Arabidopsis thaliana BSL2, Serine/threonine-protein phosphatase BSL2

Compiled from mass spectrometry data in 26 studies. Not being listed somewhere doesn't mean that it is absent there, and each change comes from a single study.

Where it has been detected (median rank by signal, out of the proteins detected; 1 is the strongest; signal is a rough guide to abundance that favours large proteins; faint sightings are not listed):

- leaf epidermis | #880 of 3700 (1 study)
- seed | #1700 of 7800 (1 study)
- leaf epidermis (Arabidopsis thaliana with Fusarium graminearum) | #1300 of 3600 (1 study)
- seedling | #1800 of 5400 (9 studies, middle half 1500 to 3100)
- leaf | #1800 of 3200 (2 studies, 1300 to 2400)
- whole plant | #2300 of 4900 (3 studies, 1500 to 4600)
- root | #2700 of 6600 (5 studies, 1800 to 3600)
- dry seed | #1900 of 2800 (1 study)
- rosette | #2500 of 4600 (2 studies, 2000 to 3000)
- shoot | #2700 of 5000 (2 studies, 2200 to 3100)

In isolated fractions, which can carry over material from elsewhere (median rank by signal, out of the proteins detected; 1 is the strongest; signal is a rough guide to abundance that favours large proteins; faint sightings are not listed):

- seed, polysomes | #1500 of 6400 (1 study)

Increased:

- pNHP2 line vs wild type, in leaves of 28-day-old Arabidopsis thaliana plants: 2.4× (n=3)
- heterozygous uS10c deletion vs wild type, in 3-day-old Arabidopsis thaliana seedlings: 1.6× (n=3)
- nitrogen starvation vs control with nitrogen, in atg5 knockout, in Arabidopsis thaliana plants: 1.5× (n=4)
- nitrogen starvation vs control with nitrogen, in atg7 knockout, in Arabidopsis thaliana plants: 2× (n=4)

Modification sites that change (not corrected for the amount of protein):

- T136 phosphorylation (Q9SJF0): phosphate vs phosphate-starved, in Arabidopsis thaliana suspension cell cultures: 4.3× lower (n=4)